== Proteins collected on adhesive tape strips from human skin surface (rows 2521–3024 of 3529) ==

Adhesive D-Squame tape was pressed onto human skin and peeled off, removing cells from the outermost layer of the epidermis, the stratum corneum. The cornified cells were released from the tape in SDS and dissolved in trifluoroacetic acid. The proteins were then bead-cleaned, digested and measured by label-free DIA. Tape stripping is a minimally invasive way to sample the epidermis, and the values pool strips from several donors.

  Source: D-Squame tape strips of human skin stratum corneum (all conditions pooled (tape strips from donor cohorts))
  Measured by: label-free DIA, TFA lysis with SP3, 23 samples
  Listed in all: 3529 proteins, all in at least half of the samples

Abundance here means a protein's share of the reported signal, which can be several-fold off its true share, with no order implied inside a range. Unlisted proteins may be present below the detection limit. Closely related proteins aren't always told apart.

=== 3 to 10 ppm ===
gene,protein name
ACADM,"Medium-chain specific acyl-CoA dehydrogenase, mitochondrial"
ACBD3,Golgi resident protein GCP60
ACSL3,Fatty acid CoA ligase Acsl3
ACSS2,"Acetyl-coenzyme A synthetase, cytoplasmic"
ADAR,Double-stranded RNA-specific adenosine deaminase
ADH1B/ADH1A,All-trans-retinol dehydrogenase [NAD(+)] ADH1B
ADSL,Adenylosuccinate lyase
AFM,Afamin
AGO1,Protein argonaute-1
AGPS,"Alkyldihydroxyacetonephosphate synthase, peroxisomal"
AIP,AH receptor-interacting protein
AMDHD2,N-acetylglucosamine-6-phosphate deacetylase
ANGPTL4,Angiopoietin-related protein 4
ANKFY1,Rabankyrin-5
ANO10,Anoctamin-10
APOBEC3A,DNA dC->dU-editing enzyme APOBEC-3A
APOL1,Apolipoprotein L1
ARHGAP17,Rho GTPase-activating protein 17
ARHGEF37,Rho guanine nucleotide exchange factor 37
ARIH1,E3 ubiquitin-protein ligase ARIH1
ARPIN,Arpin
ASNS,Asparagine synthetase [glutamine-hydrolyzing]
ATG101,Autophagy-related protein 101
ATG4B,Cysteine protease ATG4B
ATP13A1,Endoplasmic reticulum transmembrane helix translocase
ATXN2L,Ataxin-2-like protein
ATXN3,Ataxin-3
BAG5,BAG family molecular chaperone regulator 5
BASP1,Brain acid soluble protein 1
BCAP29,B-cell receptor-associated protein 29
BCL7C,B-cell CLL/lymphoma 7 protein family member C
BID,BH3-interacting domain death agonist
BLOC1S5,Biogenesis of lysosome-related organelles complex 1 subunit 5
BORCS6,BLOC-1-related complex subunit 6
BORCS7,BLOC-1-related complex subunit 7
C2,Complement C2
C4BPA,C4b-binding protein alpha chain
C6orf132,Uncharacterized protein C6orf132
CA13,Carbonic anhydrase 13
CAD,Multifunctional protein CAD
CASP7,Caspase-7
CASP8,Caspase-8
CBFB,Core-binding factor subunit beta
CCDC120,Coiled-coil domain-containing protein 120
CCDC25,Coiled-coil domain-containing protein 25
CCDC85C,Coiled-coil domain-containing protein 85C
CD14,Monocyte differentiation antigen CD14
CDC73,Parafibromin
CDK5,Cyclin-dependent kinase 5
CEACAM6,Cell adhesion molecule CEACAM6
CEMIP,Cell migration-inducing and hyaluronan-binding protein
CES2,Cocaine esterase
CHERP,Calcium homeostasis endoplasmic reticulum protein
CHORDC1,Cysteine and histidine-rich domain-containing protein 1
CLIC4,Chloride intracellular channel protein 4
CNOT1,CCR4-NOT transcription complex subunit 1
COL18A1,Collagen alpha-1(XVIII) chain
COMMD5,COMM domain-containing protein 5
COMMD9,COMM domain-containing protein 9
COPG2,Coatomer subunit gamma-2
CORO7,Coronin-7
COX7A2L,"Cytochrome c oxidase subunit 7A2-like, mitochondrial"
CPB2,Carboxypeptidase B2
CSTF3,Cleavage stimulation factor subunit 3
CTNNBL1,Beta-catenin-like protein 1
CTSZ,Cathepsin Z
CUL2,Cullin-2
CWF19L1,CWF19-like protein 1
CWH43,PGAP2-interacting protein
DDX21,Nucleolar RNA helicase 2
DDX23,Probable ATP-dependent RNA helicase DDX23
DHRS7B,Dehydrogenase/reductase SDR family member 7B
DHX29,ATP-dependent RNA helicase DHX29
DNAJC2,DnaJ homolog subfamily C member 2
DOCK6,Dedicator of cytokinesis protein 6
DPP4,Dipeptidyl peptidase 4
DUOX1,Dual oxidase 1
DUT,"Deoxyuridine 5'-triphosphate nucleotidohydrolase, mitochondrial"
EAF1,ELL-associated factor 1
EBNA1BP2,Probable rRNA-processing protein EBP2
EBP,"3-beta-hydroxysteroid-Delta(8),Delta(7)-isomerase"
EDC3,Enhancer of mRNA-decapping protein 3
EFL1,Elongation factor-like GTPase 1
EHBP1L1,EH domain-binding protein 1-like protein 1
EIPR1,EARP and GARP complex-interacting protein 1
ELMOD2,ELMO domain-containing protein 2
ELOVL4,Very long chain fatty acid elongase 4
ELP3,Elongator complex protein 3
EML4,Echinoderm microtubule-associated protein-like 4
EPHX3,Epoxide hydrolase 3
EPN2,Epsin-2
EPS15,Epidermal growth factor receptor substrate 15
ERI3,ERI1 exoribonuclease 3
ERMP1,Endoplasmic reticulum metallopeptidase 1
ESYT2,Extended synaptotagmin-2
ETFDH,"Electron transfer flavoprotein-ubiquinone oxidoreductase, mitochondrial"
EXOC5,Exocyst complex component 5
EXOC8,Exocyst complex component 8
EXOSC5,Exosome complex component RRP46
EXOSC7,Exosome complex component RRP42
EXOSC8,Exosome complex component RRP43
FAHD2A,"Oxaloacetate tautomerase FAHD2A, mitochondrial"
FAM120A,Constitutive coactivator of PPAR-gamma-like protein 1
FAM91A1,Protein FAM91A1
FBLN1,Fibulin-1
FBP1,"Fructose-1,6-bisphosphatase 1"
FBXO42,F-box only protein 42
FBXO45,F-box/SPRY domain-containing protein 1
FBXO6,F-box only protein 6
FHIT,Bis(5'-adenosyl)-triphosphatase
FIP1L1,Pre-mRNA 3'-end-processing factor FIP1
FKBP15,FK506-binding protein 15
FKBP5,Peptidyl-prolyl cis-trans isomerase FKBP5
FNBP1,Formin-binding protein 1
FOSL2,Fos-related antigen 2
FRMD8,FERM domain-containing protein 8
FTL,Ferritin light chain
FUNDC2,FUN14 domain-containing protein 2
GAK,Cyclin-G-associated kinase
GALNS,N-acetylgalactosamine-6-sulfatase
GALNT1,Polypeptide N-acetylgalactosaminyltransferase 1
GALT,Galactose-1-phosphate uridylyltransferase
GATM,"Glycine amidinotransferase, mitochondrial"
GCHFR,GTP cyclohydrolase 1 feedback regulatory protein
GCLC,Glutamate--cysteine ligase catalytic subunit
GJB2,Gap junction beta-2 protein
GLIPR2,Golgi-associated plant pathogenesis-related protein 1
GNAI3,Guanine nucleotide-binding protein G(i) subunit alpha-3
GOLPH3,Golgi phosphoprotein 3
GPX2,Glutathione peroxidase 2
GRAMD2B,GRAM domain-containing protein 2B
GRWD1,Glutamate-rich WD repeat-containing protein 1
GSR,"Glutathione reductase, mitochondrial"
GTF2F1,General transcription factor IIF subunit 1
GTPBP1,GTP-binding protein 1
GTPBP4,GTP-binding protein 4
HCCS,Holocytochrome c-type synthase
HCFC1,Host cell factor 1
HDAC1,Histone deacetylase 1
HDHD3,Haloacid dehalogenase-like hydrolase domain-containing protein 3
HINT3,Adenosine 5'-monophosphoramidase HINT3
HM13,Signal peptide peptidase
HOMER3,Homer protein homolog 3
HOOK3,Protein Hook homolog 3
HS2ST1,Heparan sulfate 2-O-sulfotransferase 1
HSPA14,Heat shock 70 kDa protein 14
IAH1,Isoamyl acetate-hydrolyzing esterase 1 homolog
IARS2,"Isoleucine--tRNA ligase, mitochondrial"
IK,Protein Red
IKBKB,Inhibitor of nuclear factor kappa-B kinase subunit beta
INF2,Inverted formin-2
IPO5,Importin-5
IRF3,Interferon regulatory factor 3
ISOC2,Isochorismatase domain-containing protein 2
ITPR2,"Inositol 1,4,5-trisphosphate-gated calcium channel ITPR2"
KEAP1,Kelch-like ECH-associated protein 1
KIF2A,Kinesin-like protein KIF2A
KLKB1,Plasma kallikrein
KRT36,"Keratin, type I cuticular Ha6"
LACTB,"Serine beta-lactamase-like protein LACTB, mitochondrial"
LAGE3,EKC/KEOPS complex subunit LAGE3
LANCL2,LanC-like protein 2
LARP7,La-related protein 7
LCMT1,Leucine carboxyl methyltransferase 1
LRP10,Low-density lipoprotein receptor-related protein 10
LRPPRC,"Leucine-rich PPR motif-containing protein, mitochondrial"
LSR,Lipolysis-stimulated lipoprotein receptor
LYN,Tyrosine-protein kinase Lyn
MAOB,Amine oxidase [flavin-containing] B
MAP2,Microtubule-associated protein 2
MAP3K20,Mitogen-activated protein kinase kinase kinase 20
MARCKS,Myristoylated alanine-rich C-kinase substrate
MB,Myoglobin
MBD2,Methyl-CpG-binding domain protein 2
MDP1,Magnesium-dependent phosphatase 1
ME2,"NAD-dependent malic enzyme, mitochondrial"
MEAK7,MTOR-associated protein MEAK7
MED22,Mediator of RNA polymerase II transcription subunit 22
METTL1,tRNA (guanine-N(7)-)-methyltransferase
MGAT1,"Alpha-1,3-mannosyl-glycoprotein 2-beta-N-acetylglucosaminyltransferase"
MOV10,Helicase MOV-10
MPC2,Mitochondrial pyruvate carrier 2
MPZL3,Myelin protein zero-like protein 3
MRPL11,Large ribosomal subunit protein uL11m
MRPL13,Large ribosomal subunit protein uL13m
MRPL15,Large ribosomal subunit protein uL15m
MRPL17,Large ribosomal subunit protein bL17m
MRPL23,Large ribosomal subunit protein uL23m
MRPL27,Large ribosomal subunit protein bL27m
MRPL38,Large ribosomal subunit protein mL38
MRPL39,Large ribosomal subunit protein mL39
MRPL41,Large ribosomal subunit protein mL41
MRPL43,Large ribosomal subunit protein mL43
MRPL46,Large ribosomal subunit protein mL46
MRPL48,Large ribosomal subunit protein mL48
MRPL53,Large ribosomal subunit protein mL53
MRPS23,Small ribosomal subunit protein mS23
MRPS34,Small ribosomal subunit protein mS34
MRRF,"Ribosome-recycling factor, mitochondrial"
MTM1,Myotubularin
MTMR1,Phosphatidylinositol-3-phosphate phosphatase MTMR1
MTX1,Metaxin-1
MTX2,Metaxin-2
MYO5A,Unconventional myosin-Va
NAA20,N-alpha-acetyltransferase 20
NASP,Nuclear autoantigenic sperm protein
NCBP2,Nuclear cap-binding protein subunit 2
NDUFS1,"NADH-ubiquinone oxidoreductase 75 kDa subunit, mitochondrial"
NEU1,Sialidase-1
NHLRC2,NHL repeat-containing protein 2
NIP7,60S ribosome subunit biogenesis protein NIP7 homolog
NLRX1,NLR family member X1
NMI,N-myc-interactor
NMRAL1,NmrA-like family domain-containing protein 1
NOC2L,Nucleolar complex protein 2 homolog
NOL3,Nucleolar protein 3
NOP2,28S rRNA (cytosine(4447)-C(5))-methyltransferase
NUDT16L1,Tudor-interacting repair regulator protein
NUP210,Nuclear pore membrane glycoprotein 210
NUP54,Nucleoporin p54
NUP58,Nucleoporin p58/p45
NXN,Nucleoredoxin
OCIAD2,OCIA domain-containing protein 2
ODR4,Protein odr-4 homolog
OGA,Protein O-GlcNAcase
OGFR,Opioid growth factor receptor
ORMDL2,ORM1-like protein 2
OSBPL8,Oxysterol-binding protein-related protein 8
OTULIN,Ubiquitin thioesterase otulin
PADI4,Protein-arginine deiminase type-4
PAIP1,Polyadenylate-binding protein-interacting protein 1
PAK2,Serine/threonine-protein kinase PAK 2
PAK4,Serine/threonine-protein kinase PAK 4
PALMD,Palmdelphin
PARD6B,Partitioning defective 6 homolog beta
PARP1,Poly [ADP-ribose] polymerase 1
PDCL3,Phosducin-like protein 3
PELI1,E3 ubiquitin-protein ligase pellino homolog 1
PEX3,Peroxisomal biogenesis factor 3
PFKM,"ATP-dependent 6-phosphofructokinase, muscle type"
PIGT,GPI-anchor transamidase component PIGT
PLA2G4A,Cytosolic phospholipase A2
PLA2G4E,Cytosolic phospholipase A2 epsilon
PLA2G4F,Cytosolic phospholipase A2 zeta
PLAA,Phospholipase A-2-activating protein
PLD1,Phospholipase D1
PLEKHA1,Pleckstrin homology domain-containing family A member 1
POLE3,DNA polymerase epsilon subunit 3
POLR1C,DNA-directed RNA polymerases I and III subunit RPAC1
POLR2A,DNA-directed RNA polymerase II subunit RPB1
POLR2C,DNA-directed RNA polymerase II subunit RPB3
POLR2G,DNA-directed RNA polymerase II subunit RPB7
PPP1R14C,Protein phosphatase 1 regulatory subunit 14C
PPP2R5A,Serine/threonine-protein phosphatase 2A 56 kDa regulatory subunit alpha isoform
PPP4R1,Serine/threonine-protein phosphatase 4 regulatory subunit 1
PRKAG1,5'-AMP-activated protein kinase subunit gamma-1
PRPF31,U4/U6 small nuclear ribonucleoprotein Prp31
PSG4,Pregnancy-specific beta-1-glycoprotein 4
PSMG3,Proteasome assembly chaperone 3
PTGES2,Prostaglandin E synthase 2
PTPN13,Tyrosine-protein phosphatase non-receptor type 13
PWP1,Periodic tryptophan protein 1 homolog
PXMP4,Peroxisomal membrane protein 4
RAB3GAP1,Rab3 GTPase-activating protein catalytic subunit
RAB4A,Ras-related protein Rab-4A
RAB4B,Ras-related protein Rab-4B
RABGEF1,Rab5 GDP/GTP exchange factor
RABL6,Rab-like protein 6
RALBP1,RalA-binding protein 1
RAMAC,RNA guanine-N7 methyltransferase activating subunit
RAPH1,Ras-associated and pleckstrin homology domains-containing protein 1
RBMS1,"RNA-binding motif, single-stranded-interacting protein 1"
REL,Proto-oncogene c-Rel
RETSAT,"All-trans-retinol 13,14-reductase"
RHEB,GTP-binding protein Rheb
RLIG1,RNA ligase 1
RRM1,Ribonucleoside-diphosphate reductase large subunit
SACM1L,Phosphatidylinositol-3-phosphatase SAC1
SAMM50,Sorting and assembly machinery component 50 homolog
SART3,"Spliceosome associated factor 3, U4/U6 recycling protein"
SCCPDH,Saccharopine dehydrogenase-like oxidoreductase
SDHA,"Succinate dehydrogenase [ubiquinone] flavoprotein subunit, mitochondrial"
SDHB,"Succinate dehydrogenase [ubiquinone] iron-sulfur subunit, mitochondrial"
SEC14L2,SEC14-like protein 2
SEC24A,Protein transport protein Sec24A
SEC61A1,Protein transport protein Sec61 subunit alpha isoform 1
SEH1L,Nucleoporin SEH1
SEL1L,Protein sel-1 homolog 1
SERPINA5,Plasma serine protease inhibitor
SESN2,Sestrin-2
SGK1,Serine/threonine-protein kinase Sgk1
SH3BGRL2,SH3 domain-binding glutamic acid-rich-like protein 2
SHMT1,"Serine hydroxymethyltransferase, cytosolic"
SHOC2,Leucine-rich repeat protein SHOC-2
SIDT2,SID1 transmembrane family member 2
SKIC3,Superkiller complex protein 3
SMARCC1,SWI/SNF complex subunit SMARCC1
SMARCE1,SWI/SNF-related matrix-associated actin-dependent regulator of chromatin subfamily E member 1
SMC3,Structural maintenance of chromosomes protein 3
SMOX,Spermine oxidase
SMU1,WD40 repeat-containing protein SMU1
SNW1,SNW domain-containing protein 1
SORT1,Sortilin
SPG21,Maspardin
SPRYD7,SPRY domain-containing protein 7
SPTLC2,Serine palmitoyltransferase 2
SPTLC3,Serine palmitoyltransferase 3
SRC,Proto-oncogene tyrosine-protein kinase Src
SRPK2,SRSF protein kinase 2
SRRM2,Serine/arginine repetitive matrix protein 2
STK38L,Serine/threonine-protein kinase 38-like
STOM,Stomatin
STRIP1,Striatin-interacting protein 1
STUB1,E3 ubiquitin-protein ligase CHIP
STX17,Syntaxin-17
STXBP1,Syntaxin-binding protein 1
STXBP2,Syntaxin-binding protein 2
STXBP6,Syntaxin-binding protein 6
SUMF1,Formylglycine-generating enzyme
TBC1D2,TBC1 domain family member 2A
TGOLN2,Trans-Golgi network integral membrane protein 2
THAP4,Peroxynitrite isomerase THAP4
THUMPD1,THUMP domain-containing protein 1
TKFC,Triokinase/FMN cyclase
TLE3,Transducin-like enhancer protein 3
TMEM214,Transmembrane protein 214
TMEM9B,Transmembrane protein 9B
TMTC3,Protein O-mannosyl-transferase TMTC3
TNFAIP8,Tumor necrosis factor alpha-induced protein 8
TNPO1,Transportin-1
TOM1L1,TOM1-like protein 1
TOMM70,Mitochondrial import receptor subunit TOM70
TOR1AIP2,Torsin-1A-interacting protein 2
TP53RK,EKC/KEOPS complex subunit TP53RK
TPMT,Thiopurine S-methyltransferase
TPR,Nucleoprotein TPR
TPRKB,EKC/KEOPS complex subunit TPRKB
TRA2A,Transformer-2 protein homolog alpha
TRIP4,Activating signal cointegrator 1
TSFM,"Elongation factor Ts, mitochondrial"
TTC39A,Tetratricopeptide repeat protein 39A
TUBG1,Tubulin gamma-1 chain
TXLNA,Alpha-taxilin
UBA3,NEDD8-activating enzyme E1 catalytic subunit
UBA5,Ubiquitin-like modifier-activating enzyme 5
UBAP2L,Ubiquitin-associated protein 2-like
UBE2G2,Ubiquitin-conjugating enzyme E2 G2
UBR4,E3 ubiquitin-protein ligase UBR4
UBTF,Nucleolar transcription factor 1
UBXN4,UBX domain-containing protein 4
UBXN6,UBX domain-containing protein 6
UFSP2,Ufm1-specific protease 2
ULK3,Serine/threonine-protein kinase ULK3
USP10,Ubiquitin carboxyl-terminal hydrolase 10
USP9X,Ubiquitin carboxyl-terminal hydrolase 9X
VIPAS39,Spermatogenesis-defective protein 39 homolog
VPS33A,Vacuolar protein sorting-associated protein 33A
VPS35L,VPS35 endosomal protein-sorting factor-like
VPS45,Vacuolar protein sorting-associated protein 45
VPS52,Vacuolar protein sorting-associated protein 52 homolog
VTI1A,Vesicle transport through interaction with t-SNAREs homolog 1A
WBP11,WW domain-binding protein 11
WDR18,WD repeat-containing protein 18
WDR45B,WD repeat domain phosphoinositide-interacting protein 3
WDR5,WD repeat-containing protein 5
XPOT,Exportin-T
XRN1,5'-3' exoribonuclease 1
YTHDF1,YTH domain-containing family protein 1
ZMPSTE24,CAAX prenyl protease 1 homolog
ZW10,Centromere/kinetochore protein zw10 homolog

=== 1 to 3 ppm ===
gene,protein
ABR,Active breakpoint cluster region-related protein
ACAD8,"Isobutyryl-CoA dehydrogenase, mitochondrial"
ACIN1,Apoptotic chromatin condensation inducer in the nucleus
ADH7,All-trans-retinol dehydrogenase [NAD(+)] ADH7
AGFG1,Arf-GAP domain and FG repeat-containing protein 1
AKT2,RAC-beta serine/threonine-protein kinase
AMMECR1,Nuclear protein AMMECR1
AP1S2,AP-1 complex subunit sigma-2
AP4S1,AP-4 complex subunit sigma-1
ARHGAP32,Rho GTPase-activating protein 32
ATL2,Atlastin-2
BCL10,B-cell lymphoma/leukemia 10
BCR,Breakpoint cluster region protein
CCDC93,Coiled-coil domain-containing protein 93
CDA,Cytidine deaminase
CKMT2,"Creatine kinase S-type, mitochondrial"
CNTN1,Contactin-1
COMMD10,COMM domain-containing protein 10
CRIP2,Cysteine-rich protein 2
CTDNEP1,CTD nuclear envelope phosphatase 1
CTSS,Cathepsin S
CUL5,Cullin-5
CYTH1,Cytohesin-1
DAGLB,Diacylglycerol lipase-beta
DBT,"Lipoamide acyltransferase component of branched-chain alpha-keto acid dehydrogenase complex, mitochondrial"
DECR2,"Peroxisomal 2,4-dienoyl-CoA reductase [(3E)-enoyl-CoA-producing]"
DGAT2,Diacylglycerol O-acyltransferase 2
DIPK2A,Divergent protein kinase domain 2A
DPY30,Protein dpy-30 homolog
DPYD,Dihydropyrimidine dehydrogenase [NADP(+)]
ELL,RNA polymerase II elongation factor ELL
ENO2,Gamma-enolase
EPHA2,Ephrin type-A receptor 2
EPN1,Epsin-1
FAM83B,Protein FAM83B
FCN3,Ficolin-3
FHIP1A,FHF complex subunit HOOK-interacting protein 1A
FUBP3,Far upstream element-binding protein 3
FURIN,Furin
GALNT3,Polypeptide N-acetylgalactosaminyltransferase 3
GALNT6,Polypeptide N-acetylgalactosaminyltransferase 6
GATAD2A,Transcriptional repressor p66-alpha
GOLGA2,Golgin subfamily A member 2
GOLGA4,Golgin subfamily A member 4
GPSM1,G-protein-signaling modulator 1
GTF3C5,General transcription factor 3C polypeptide 5
GTPBP2,GTP-binding protein 2
HERC4,Probable E3 ubiquitin-protein ligase HERC4
HTT,Huntingtin
LSG1,Large subunit GTPase 1 homolog
MAN2C1,Alpha-mannosidase 2C1
METTL9,Protein-L-histidine N-pros-methyltransferase
MICOS13,MICOS complex subunit MIC13
MMAB,Corrinoid adenosyltransferase MMAB
MMP8,Neutrophil collagenase
MPI,Mannose-6-phosphate isomerase
MRPL19,Large ribosomal subunit protein bL19m
MRPL24,Large ribosomal subunit protein uL24m
MRPL9,Large ribosomal subunit protein bL9m
MTA3,Metastasis-associated protein MTA3
MYBBP1A,Myb-binding protein 1A
NCBP1,Nuclear cap-binding protein subunit 1
NEK7,Serine/threonine-protein kinase Nek7
NOSIP,Nitric oxide synthase-interacting protein
NUP155,Nuclear pore complex protein Nup155
NUP205,Nuclear pore complex protein Nup205
NXT2,NTF2-related export protein 2
OCLN,Occludin
OSGEP,tRNA N6-adenosine threonylcarbamoyltransferase
OTUD6B,Deubiquitinase OTUD6B
OXR1,Oxidation resistance protein 1
PACSIN3,Protein kinase C and casein kinase substrate in neurons protein 3
PARP9,Protein mono-ADP-ribosyltransferase PARP9
PDE12,"2',5'-phosphodiesterase 12"
PIGK,GPI-anchor transamidase
PLTP,Phospholipid transfer protein
POGLUT3,Protein O-glucosyltransferase 3
PPID,Peptidyl-prolyl cis-trans isomerase D
PREB,Guanine nucleotide-exchange factor SEC12
PROCR,Endothelial protein C receptor
PTER,N-acetyltaurine hydrolase
PTGR2,Prostaglandin reductase 2
PTPN21,Tyrosine-protein phosphatase non-receptor type 21
PUDP,Pseudouridine-5'-phosphatase
RABGGTB,Geranylgeranyl transferase type-2 subunit beta
RABL3,Rab-like protein 3
RAD50,DNA repair protein RAD50
RAP1GDS1,Rap1 GTPase-GDP dissociation stimulator 1
RAPGEF4,Rap guanine nucleotide exchange factor 4
RASSF5,Ras association domain-containing protein 5
RBM17,Splicing factor 45
RBM4B/RBM4,RNA-binding protein 4B
RECQL,ATP-dependent DNA helicase Q1
RMDN1,Regulator of microtubule dynamics protein 1
RNASE4,Ribonuclease 4
RPF2,Ribosome production factor 2 homolog
RPP40,Ribonuclease P protein subunit p40
RRAS,Ras-related protein R-Ras
SAFB,Scaffold attachment factor B1
SCRIB,Protein scribble homolog
SCRN3,Secernin-3
SCYL2,SCY1-like protein 2
SEC16A,Protein transport protein Sec16A
SELENOH,Selenoprotein H
SELENOW,Selenoprotein W
SETD3,Actin-histidine N-methyltransferase
SIL1,Nucleotide exchange factor SIL1
SMPD2,Sphingomyelin phosphodiesterase 2
SNX15,Sorting nexin-15
ST14,Suppressor of tumorigenicity 14 protein
STAT6,Signal transducer and activator of transcription 6
TAOK3,Serine/threonine-protein kinase TAO3
TCEA1,Transcription elongation factor A protein 1
TIMM50,Mitochondrial import inner membrane translocase subunit TIM50
TMED1,Transmembrane emp24 domain-containing protein 1
TMEM11,"Transmembrane protein 11, mitochondrial"
TNFAIP8L3,Tumor necrosis factor alpha-induced protein 8-like protein 3
TOMM34,Mitochondrial import receptor subunit TOM34
TSR1,Pre-rRNA-processing protein TSR1 homolog
UBAC1,Ubiquitin-associated domain-containing protein 1
UBASH3B,Ubiquitin-associated and SH3 domain-containing protein B
UBE2E2,Ubiquitin-conjugating enzyme E2 E2
UBE3C,Ubiquitin-protein ligase E3C
UBP1,Upstream-binding protein 1
USP4,Ubiquitin carboxyl-terminal hydrolase 4
USP47,Ubiquitin carboxyl-terminal hydrolase 47
VPS16,Vacuolar protein sorting-associated protein 16 homolog
VPS41,Vacuolar protein sorting-associated protein 41 homolog
WASHC3,WASH complex subunit 3
WASHC5,WASH complex subunit 5
WDR82,WD repeat-containing protein 82
WDR91,WD repeat-containing protein 91
XPO7,Exportin-7
ZC3H15,Zinc finger CCCH domain-containing protein 15